Negative-ion metabolites in cecal contents of germ-free BALB/c mice on a fiber-free diet

Cecal contents from germ-free BALB/c mice fed a fiber-free diet for 40 days were freeze-dried and extracted for capillary electrophoresis–mass spectrometry of anionic metabolites. Without gut microbes, bile acids stay in their host-conjugated form and there is little bacterial fermentation to short-chain acids.

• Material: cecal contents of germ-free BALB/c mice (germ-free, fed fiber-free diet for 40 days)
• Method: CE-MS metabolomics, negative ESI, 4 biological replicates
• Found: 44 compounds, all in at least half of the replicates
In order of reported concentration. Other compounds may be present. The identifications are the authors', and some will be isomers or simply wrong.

• Glucuronic acid
• Gluconic acid
• Lactic acid
• S-Sulfocysteine
• N-Acetylneuraminic acid
• Taurocholic acid
• Threonic acid
• 3-Hydroxybutyric acid
• Glyceric acid
• Glycolic acid
• Quinic acid
• Isethionic acid
• Uric acid
• Malic acid
• Allantoic acid
• Cysteine sulfinic acid
• Lauric acid
• N-Acetylmethionine
• Malonic acid
• Azelaic acid
• Decanoic acid
• Methyl sulfate
• 2-Hydroxybutyric acid
• Nonanoic acid
• Citraconic acid
• Fumaric acid	found in 3 of 4
• 4-Methyl-2-oxopentanoic acid
• Indolelactic acid
• Quinolinic acid
• Hexanoic acid
• Citric acid
• 4-Acetylbutyric acid
• Mucic acid
• 4-Coumaric acid	found in 2 of 4
• N-Formylmethionine
• N-Acetylleucine
• Pantothenic acid
• Tartaric acid
• CMP-N-acetylneuraminic acid	found in 3 of 4
• Octanoic acid	found in 2 of 4
• 4-Pyridoxic acid
• UMP	found in 2 of 4
• N-Acetylglucosamine 1-phosphate	found in 2 of 4
• Dodecanedioic acid

Glucuronic acid is the most abundant compound, followed by gluconic and lactic acids. Taurocholic acid, a taurine-conjugated primary bile acid, ranks highly, as expected when no bacteria are present to deconjugate it, and N-acetylneuraminic acid likely derives from host mucus glycans.